## rplp2a, Large ribosomal subunit protein P2, Danio rerio [Q6PBJ9]

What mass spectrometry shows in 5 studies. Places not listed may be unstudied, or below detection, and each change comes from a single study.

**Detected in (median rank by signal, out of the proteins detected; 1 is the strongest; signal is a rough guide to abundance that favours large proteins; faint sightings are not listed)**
  PAC2 cells  no. 540 of 6400 (1 study)
  testis  no. 330 of 1100 (1 study)
  gastrointestinal tract  no. 420 of 1700 (1 study)
  liver  no. 860 of 5200 (1 study)
  embryo  no. 1000 of 3800 (1 study)

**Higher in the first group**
  day 14 (stationary phase) vs day 8 (exponential phase) — zebrafish PAC2 embryonic cell line cultured cells — 1.7× (n=4)
  day 28 (late stationary phase) vs day 4 (early exponential phase) — zebrafish PAC2 embryonic cell line cultured cells — 5.3× (n=3)
  day 18 (early stationary phase) vs day 7 (mid-exponential phase) — zebrafish PAC2 embryonic cell line cultured cells — 3.5× (n=3)